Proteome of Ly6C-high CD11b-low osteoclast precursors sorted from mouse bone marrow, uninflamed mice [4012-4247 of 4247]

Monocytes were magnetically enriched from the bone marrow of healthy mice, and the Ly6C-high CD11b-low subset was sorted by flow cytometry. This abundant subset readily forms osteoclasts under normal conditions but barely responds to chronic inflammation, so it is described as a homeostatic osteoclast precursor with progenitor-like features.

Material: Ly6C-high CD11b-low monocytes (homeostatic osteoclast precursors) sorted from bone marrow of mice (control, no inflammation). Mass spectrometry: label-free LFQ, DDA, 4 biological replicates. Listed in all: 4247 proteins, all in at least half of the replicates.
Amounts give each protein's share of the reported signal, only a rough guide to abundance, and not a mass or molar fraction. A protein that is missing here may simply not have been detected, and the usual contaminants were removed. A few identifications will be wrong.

4012. Kinesin-like protein KIF13A (Kif13a): 3.5 ppm
4013. Golgi reassembly-stacking protein 1 (Gorasp1): 3.5 ppm
4014. PRA1 family protein 2 (Praf2): 3.4 ppm
4015. Meiosis regulator and mRNA stability factor 1 (Marf1): 3.4 ppm
4016. Formylglycine-generating enzyme (Sumf1): 3.4 ppm
4017. Torsin-1A-interacting protein 2 (Tor1aip2): 3.4 ppm
4018. Activating signal cointegrator 1 complex subunit 3 (Ascc3): 3.4 ppm
4019. BAG family molecular chaperone regulator 5 (Bag5): 3.4 ppm
4020. Histone lysine acetyltransferase CREBBP (Crebbp): 3.4 ppm
4021. tRNA (adenine(58)-N(1))-methyltransferase catalytic subunit TRMT61A (Trmt61a): 3.4 ppm
4022. RNA demethylase ALKBH5 (Alkbh5): 3.4 ppm
4023. Carbohydrate sulfotransferase 12 (Chst12): 3.4 ppm
4024. WD repeat domain phosphoinositide-interacting protein 2 (Wipi2): 3.4 ppm
4025. Integrator complex subunit 10 (Ints10): 3.3 ppm
4026. CDKN1A interacting zinc finger protein 1 (Ciz1): 3.3 ppm
4027. HECT domain E3 ubiquitin protein ligase 4 (Hectd4): 3.3 ppm
4028. AT-rich interactive domain-containing protein 1B (Arid1b): 3.3 ppm
4029. Torsin-2A (Tor2a): 3.3 ppm
4030. Charged multivesicular body protein 7 (Chmp7): 3.3 ppm
4031. Malonyl-CoA-acyl carrier protein transacylase, mitochondrial (Mcat): 3.3 ppm
4032. Eukaryotic elongation factor 2 kinase (Eef2k): 3.3 ppm
4033. Heat shock-related 70 kDa protein 2 (Hspa2): 3.3 ppm
4034. Guanine nucleotide exchange factor VAV2 (Vav2): 3.3 ppm
4035. UPF3 regulator of nonsense transcripts homolog B (yeast) (Upf3b): 3.3 ppm
4036. Aspartate--tRNA ligase, mitochondrial (Dars2): 3.3 ppm
4037. ATP-dependent RNA helicase DDX51 (Ddx51): 3.2 ppm
4038. Rap guanine nucleotide exchange factor 2 (Rapgef2): 3.2 ppm
4039. Glucoside xylosyltransferase 1 (Gxylt1): 3.2 ppm
4040. Ubiquitin-like protein 7 (Ubl7): 3.2 ppm
4041. Immunity-related GTPase family Q protein (Irgq): 3.2 ppm
4042. DNA-directed RNA polymerase III subunit RPC3 (Polr3c): 3.2 ppm
4043. Poly(A) RNA polymerase GLD2 (Tent2): 3.2 ppm
4044. Ubiquitin thioesterase otulin (Otulin): 3.2 ppm
4045. Actin-related protein 8 (Actr8): 3.2 ppm
4046. TATA-box binding protein associated factor 4 (Taf4): 3.1 ppm
4047. Cyclin-K (Ccnk): 3.1 ppm
4048. PH and SEC7 domain-containing protein 4 (Psd4): 3.1 ppm
4049. Zinc finger protein 280C (Znf280c): 3.1 ppm
4050. Thioredoxin reductase 2, mitochondrial (Txnrd2): 3.1 ppm
4051. Peroxisomal biogenesis factor 3 (Pex3): 3.1 ppm
4052. Aurora kinase A (Aurka): 3.1 ppm
4053. Periphilin-1 (Pphln1): 3.1 ppm
4054. Purine nucleoside phosphorylase (Pnp2): 3 ppm
4055. Serine incorporator 3 (Serinc3): 3 ppm
4056. Cytoskeleton-associated protein 2-like (Ckap2l): 3 ppm
4057. GDP-fucose protein O-fucosyltransferase 4 (Fut11): 3 ppm
4058. Inhibitor of nuclear factor kappa-B kinase subunit alpha (Chuk): 3 ppm
4059. NADH-ubiquinone oxidoreductase chain 1 (Mtnd1): 3 ppm
4060. Atypical kinase COQ8B, mitochondrial (Coq8b): 3 ppm
4061. Zinc finger protein 710 (Znf710/Znf366): 3 ppm
4062. Sp140 nuclear body protein (Sp140): 3 ppm
4063. Protein KRI1 homolog (Kri1): 2.9 ppm
4064. Fibronectin type III domain-containing protein 3B (Fndc3b): 2.9 ppm
4065. Mapk-regulated corepressor-interacting protein 1 (Mcrip1): 2.9 ppm
4066. Arginine/serine-rich protein 1 (Rsrp1): 2.9 ppm
4067. Serine/threonine-protein kinase haspin (Haspin): 2.9 ppm
4068. Neurochondrin (Ncdn): 2.9 ppm
4069. StAR-related lipid transfer protein 3 (Stard3): 2.9 ppm
4070. Phosphofurin acidic cluster sorting protein 2 (Pacs2): 2.9 ppm
4071. Adenylate cyclase type 7 (Adcy7): 2.9 ppm
4072. Splicing factor, arginine/serine-rich 19 (Scaf1): 2.8 ppm
4073. Mitochondrial import inner membrane translocase subunit TIM14 (Dnajc19): 2.8 ppm
4074. ADP-ribosylation factor-binding protein GGA2 (Gga2): 2.8 ppm
4075. E3 ubiquitin-protein ligase ZNRF2 (Znrf2): 2.8 ppm
4076. Protein kish-A (Tmem167a): 2.8 ppm
4077. Large ribosomal subunit protein mL53 (Mrpl53): 2.8 ppm
4078. UPF0690 protein C1orf52 homolog (Q9CWU4): 2.8 ppm
4079. DnaJ homolog subfamily C member 1 (Dnajc1): 2.8 ppm
4080. Haloacid dehalogenase-like hydrolase domain-containing 5 (Hdhd5): 2.8 ppm
4081. Ragulator complex protein LAMTOR2 (Lamtor2): 2.8 ppm
4082. DEP domain-containing mTOR-interacting protein (Deptor): 2.8 ppm
4083. GRB10-interacting GYF protein 1 (Gigyf1): 2.8 ppm
4084. Sigma non-opioid intracellular receptor 1 (Sigmar1): 2.8 ppm
4085. Large ribosomal subunit protein mL49 (Mrpl49): 2.8 ppm
4086. Rho GTPase-activating protein 31 (Arhgap31): 2.8 ppm
4087. RING finger and CHY zinc finger domain-containing protein 1 (Rchy1): 2.7 ppm
4088. Fucose mutarotase (Fuom): 2.7 ppm
4089. TSC22 domain family protein 4 (Tsc22d4): 2.7 ppm
4090. Sorting nexin-10 (Snx10): 2.7 ppm
4091. RNA-binding protein 12B-B (Rbm12b2/Rbm12b1): 2.7 ppm
4092. AP-5 complex subunit beta-1 (Ap5b1): 2.7 ppm
4093. DIS3-like exonuclease 2 (Dis3l2): 2.7 ppm
4094. 18S rRNA (guanine-N(7))-methyltransferase (Bud23): 2.7 ppm
4095. KAT8 regulatory NSL complex subunit 3 (Kansl3): 2.7 ppm
4096. Protein MCM10 homolog (Mcm10): 2.7 ppm
4097. Interferon-induced transmembrane protein 2 (Ifitm2): 2.6 ppm
4098. Cyclin-L2 (Ccnl2): 2.6 ppm
4099. Interferon regulatory factor 2 (Irf2): 2.6 ppm
4100. Cytotoxic granule associated RNA binding protein TIA1 (Tia1): 2.6 ppm
4101. Protein O-mannosyl-transferase TMEM260 (Tmem260): 2.6 ppm
4102. Vacuolar fusion protein MON1 homolog B (Mon1b): 2.6 ppm
4103. Mitochondrial glutamate carrier 1 (Slc25a22): 2.6 ppm
4104. Polycomb group RING finger protein 5 (Pcgf5): 2.6 ppm
4105. Toll-like receptor 13 (Tlr13): 2.6 ppm
4106. U4/U6.U5 small nuclear ribonucleoprotein 27 kDa protein (Snrnp27): 2.6 ppm
4107. BLOC-2 complex member HPS6 (Hps6): 2.6 ppm
4108. GRB2-associated-binding protein 2 (Gab2): 2.5 ppm
4109. V-type proton ATPase subunit S1 (Atp6ap1): 2.5 ppm
4110. Ethanolamine kinase 1 (Etnk1): 2.5 ppm
4111. Cell division cycle-associated protein 3 (Cdca3): 2.5 ppm
4112. GPI inositol-deacylase (Pgap1): 2.5 ppm
4113. Regulatory-associated protein of mTOR (Rptor): 2.5 ppm
4114. Syntaxin-18 (Stx18): 2.5 ppm
4115. Phosphatidylinositol-3,5-bisphosphate 3-phosphatase MTMR14 (Mtmr14): 2.5 ppm
4116. AMMECR1-like protein (Ammecr1l): 2.5 ppm
4117. Methylcrotonoyl-CoA carboxylase subunit alpha, mitochondrial (Mccc1): 2.4 ppm
4118. Cyclin-dependent kinases regulatory subunit 1 (Cks1b): 2.4 ppm
4119. Calcineurin-binding protein cabin-1 (Cabin1): 2.4 ppm
4120. EEF1A lysine methyltransferase 1 (Eef1akmt1): 2.4 ppm
4121. Alpha-actinin-1 (Actn1): 2.4 ppm
4122. AP-4 complex subunit sigma-1 (Ap4s1): 2.4 ppm
4123. Methyltransferase HEMK2 (Hemk2): 2.4 ppm
4124. Cell division cycle protein 16 homolog (Cdc16): 2.4 ppm
4125. Exocyst complex component 3 (Exoc3): 2.4 ppm
4126. [Pyruvate dehydrogenase [acetyl-transferring]]-phosphatase 1, mitochondrial (Pdp1): 2.4 ppm
4127. Testis-expressed protein 2 (Tex2): 2.4 ppm
4128. MAP kinase-interacting serine/threonine-protein kinase 1 (Mknk1): 2.4 ppm
4129. Nuclear receptor coactivator 3 (Ncoa3): 2.4 ppm
4130. E3 ubiquitin-protein ligase RNF169 (Rnf169): 2.4 ppm
4131. DNA (cytosine-5)-methyltransferase 3A (Dnmt3a): 2.4 ppm
4132. Mitochondrial import inner membrane translocase subunit Tim22 (Timm22): 2.3 ppm
4133. Megakaryocyte-associated tyrosine-protein kinase (Matk): 2.3 ppm
4134. Origin recognition complex subunit 2 (Orc2): 2.3 ppm
4135. 2-oxoisovalerate dehydrogenase subunit alpha, mitochondrial (Bckdha): 2.3 ppm
4136. DNA replication complex GINS protein PSF1 (Gins1): 2.3 ppm
4137. Protein CMSS1 (Cmss1): 2.3 ppm
4138. CCAAT/enhancer-binding protein delta (Cebpd): 2.3 ppm
4139. Uridine-cytidine kinase-like 1 (Uckl1): 2.2 ppm
4140. N-acylglucosamine 2-epimerase (Renbp): 2.2 ppm
4141. Serine/threonine-protein kinase A-Raf (Araf): 2.2 ppm
4142. Late secretory pathway protein AVL9 homolog (Avl9): 2.2 ppm
4143. WD repeat-containing protein 81 (Wdr81): 2.2 ppm
4144. Protoporphyrinogen oxidase (Ppox): 2.2 ppm
4145. Dihydroxyacetone phosphate acyltransferase (Gnpat): 2.2 ppm
4146. N-alpha-acetyltransferase 35, NatC auxiliary subunit (Naa35): 2.2 ppm
4147. RAD50-interacting protein 1 (Rint1): 2.1 ppm
4148. Thioredoxin-interacting protein (Txnip): 2.1 ppm
4149. PAN2-PAN3 deadenylation complex catalytic subunit Pan2 (Pan2): 2.1 ppm
4150. Guanine nucleotide-binding protein-like 1 (Gnl1): 2.1 ppm
4151. Peroxisomal ATPase PEX6 (Pex6): 2.1 ppm
4152. Cilia- and flagella-associated protein 36 (Cfap36): 2.1 ppm
4153. Dipeptidyl peptidase 8 (Dpp8): 2.1 ppm
4154. Centromere protein O (Cenpo): 2.1 ppm
4155. Phosphoinositide 3-kinase adapter protein 1 (Pik3ap1): 2.1 ppm
4156. Kinetochore protein Nuf2 (Nuf2): 2.1 ppm
4157. Syntaxin-6 (Stx6): 2.1 ppm
4158. Sphingosine kinase 2 (Sphk2): 2.1 ppm
4159. E3 SUMO-protein ligase PIAS4 (Pias4): 2.1 ppm
4160. Inhibitor of Bruton tyrosine kinase (Ibtk): 2 ppm
4161. tRNA (34-2'-O)-methyltransferase regulator WDR6 (Wdr6): 2 ppm
4162. Integral membrane protein 2B (Itm2b): 2 ppm
4163. Alkaline ceramidase 3 (Acer3): 2 ppm
4164. Mitochondrial intermediate peptidase (Mipep): 2 ppm
4165. Activating signal cointegrator 1 complex subunit 2 (Ascc2): 2 ppm
4166. Rab11 family-interacting protein 5 (Rab11fip5): 2 ppm
4167. Ribosome-releasing factor 2, mitochondrial (Gfm2): 2 ppm
4168. Toll-like receptor 2 (Tlr2): 2 ppm
4169. Arylsulfatase A (Arsa): 1.9 ppm
4170. E3 ubiquitin-protein ligase RNF31 (Rnf31): 1.9 ppm
4171. N-terminal Xaa-Pro-Lys N-methyltransferase 1 (Ntmt1): 1.9 ppm
4172. Retinoblastoma-associated protein (Rb1): 1.9 ppm
4173. Protein FAN (Nsmaf): 1.9 ppm
4174. Mitochondrial chaperone BCS1 (Bcs1l): 1.9 ppm
4175. Evolutionarily conserved signaling intermediate in Toll pathway, mitochondrial (Ecsit): 1.9 ppm
4176. Ubiquitin-associated and SH3 domain-containing protein B (Ubash3b): 1.9 ppm
4177. Protein O-glucosyltransferase 2 (Poglut2): 1.9 ppm
4178. Mitogen-activated protein kinase kinase kinase 4 (Map3k4): 1.9 ppm
4179. Lysosomal thioesterase PPT2 (Ppt2): 1.9 ppm
4180. Max-binding protein MNT (Mnt): 1.9 ppm
4181. Vam6/Vps39-like protein (Vps39): 1.9 ppm
4182. E3 ubiquitin-protein ligase CBL-B (Cblb): 1.9 ppm
4183. DNA polymerase beta (Polb): 1.9 ppm
4184. Ester hydrolase C11orf54 homolog (Q91V76): 1.9 ppm
4185. Centrosomal protein of 131 kDa (Cep131): 1.9 ppm
4186. Trinucleotide repeat-containing gene 6B protein (Tnrc6b): 1.9 ppm
4187. Beta-1-syntrophin (Sntb1): 1.9 ppm
4188. Protein SPT2 homolog (Spty2d1): 1.8 ppm
4189. PWWP domain-containing DNA repair factor 3A (Pwwp3a): 1.8 ppm
4190. RRP15-like protein (Rrp15): 1.8 ppm
4191. Tissue alpha-L-fucosidase (Fuca1): 1.8 ppm
4192. GTP-binding protein 10 (Gtpbp10): 1.8 ppm
4193. Protein DOP1B (Dop1b): 1.8 ppm
4194. alpha-1,2-Mannosidase (Man1c1): 1.8 ppm
4195. Oxaloacetate tautomerase FAHD1, mitochondrial (Fahd1): 1.8 ppm
4196. Protein NipSnap homolog 2 (Nipsnap2): 1.8 ppm
4197. Suppressor of tumorigenicity 7 protein (St7): 1.8 ppm
4198. Zinc finger protein 180 (Zfp180): 1.7 ppm
4199. LIM domain-binding protein 1 (Ldb1): 1.7 ppm
4200. tRNA methyltransferase 10 homolog C (Trmt10c): 1.7 ppm
4201. DNA-directed RNA polymerase (Polr3a): 1.7 ppm
4202. Diacylglycerol kinase gamma (Dgkg): 1.6 ppm
4203. Glutamyl-tRNA(Gln) amidotransferase subunit A, mitochondrial (Qrsl1): 1.6 ppm
4204. CDP-diacylglycerol--glycerol-3-phosphate 3-phosphatidyltransferase, mitochondrial (Pgs1): 1.6 ppm
4205. Nuclear receptor coactivator 6 (Ncoa6): 1.6 ppm
4206. Caspase recruitment domain-containing protein 19 (Card19): 1.6 ppm
4207. AP-4 complex subunit epsilon-1 (Ap4e1): 1.6 ppm
4208. Bromodomain-containing protein 9 (Brd9): 1.6 ppm
4209. Gem (Nuclear organelle) associated protein 4 (Gemin4): 1.6 ppm
4210. TBC1 domain family member 8B (Tbc1d8b): 1.6 ppm
4211. Tetratricopeptide repeat protein 5 (Ttc5): 1.5 ppm
4212. Diphthine methyl ester synthase (Dph5): 1.5 ppm
4213. AarF domain-containing protein kinase 1 (Adck1): 1.5 ppm
4214. Ribosomal protein S6 kinase alpha-2 (Rps6ka2): 1.5 ppm
4215. Rap guanine nucleotide exchange factor (GEF) 6 (Rapgef6): 1.5 ppm
4216. Bifunctional 3'-5' exonuclease/ATP-dependent helicase WRN (Wrn): 1.5 ppm
4217. SRSF protein kinase 2 (Srpk2): 1.5 ppm
4218. Cell division control protein 45 homolog (Cdc45): 1.5 ppm
4219. Deoxyribonuclease-1-like 1 (Dnase1l1): 1.5 ppm
4220. Histone-lysine N-methyltransferase, H3 lysine-36 specific (Nsd1): 1.4 ppm
4221. Phosphatidylinositol 5-phosphate 4-kinase type-2 gamma (Pip4k2c): 1.4 ppm
4222. SEC14 domain and spectrin repeat-containing protein 1 (Sestd1): 1.4 ppm
4223. CX3C chemokine receptor 1 (Cx3cr1): 1.4 ppm
4224. ATP-dependent DNA helicase DDX11 (Ddx11): 1.4 ppm
4225. MTOR-associated protein MEAK7 (Meak7): 1.4 ppm
4226. Tetratricopeptide repeat protein 4 (Ttc4): 1.3 ppm
4227. Ras-responsive element-binding protein 1 (Rreb1): 1.3 ppm
4228. Equilibrative nucleoside transporter 1 (Slc29a1): 1.2 ppm
4229. Regulator of microtubule dynamics protein 1 (Rmdn1): 1.2 ppm
4230. ETS-related transcription factor Elf-2 (Elf2): 1.1 ppm
4231. Protein dpy-30 homolog (Dpy30): 1.1 ppm
4232. Ig gamma-1 chain C region, membrane-bound form (Ighg1): 1.1 ppm
4233. Methylcytosine dioxygenase TET2 (Tet2): 1.1 ppm
4234. Rho GTPase-activating protein 19 (Arhgap19): 1.1 ppm
4235. Rho guanine nucleotide exchange factor 18 (Arhgef18): 1.1 ppm
4236. Putative helicase MOV-10 (Mov10): 0.94 ppm
4237. 28S rRNA (cytosine-C(5))-methyltransferase (Nsun5): 0.93 ppm
4238. Interferon-activable protein 205-A (Ifi205a): 0.92 ppm
4239. Disks large-associated protein 4 (Dlgap4): 0.84 ppm
4240. Metal transporter CNNM3 (Cnnm3): 0.84 ppm
4241. Putative ATP-dependent RNA helicase DHX57 (Dhx57): 0.83 ppm
4242. DNA repair endonuclease XPF (Ercc4): 0.77 ppm
4243. COMM domain-containing protein 4 (Commd4): 0.74 ppm
4244. Putative RNA-binding protein 15B (Rbm15b): 0.66 ppm
4245. Acetyl-coenzyme A synthetase 2-like, mitochondrial (Acss1): 0.62 ppm
4246. Transcription factor E2F2 (E2f2): 0.57 ppm
4247. Prolyl 3-hydroxylase OGFOD1 (Ogfod1): 0.27 ppm